Hypsibius exemplaris BV898_03543 – Macrophage colony-stimulating factor 1 receptor 2

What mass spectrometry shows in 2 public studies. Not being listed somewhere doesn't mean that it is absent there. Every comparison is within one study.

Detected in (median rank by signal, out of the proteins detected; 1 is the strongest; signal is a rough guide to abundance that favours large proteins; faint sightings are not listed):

- whole body  no. 690 of 2000 (1 study)
- whole organism  no. 1800 of 2700 (1 study)

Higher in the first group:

- 500 Gy gamma irradiation with 18 h recovery vs untreated, in whole adult Hypsibius exemplaris tardigrades: 5.1-fold (n=3)